**Paracoccidioides brasiliensis PADG_07524, Nucleoside diphosphate kinase**

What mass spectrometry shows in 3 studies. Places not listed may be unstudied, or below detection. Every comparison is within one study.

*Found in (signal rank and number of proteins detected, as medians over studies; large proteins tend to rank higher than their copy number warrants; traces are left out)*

• yeast cells	rank 11 of 1200 (1 study)
• cultured cells	rank 14 of 1000 (2 studies, 4 to 24)

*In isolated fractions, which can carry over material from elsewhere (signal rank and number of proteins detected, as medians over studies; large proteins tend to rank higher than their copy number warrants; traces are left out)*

• cultured cells, extracellular vesicles	rank 8 of 660 (1 study)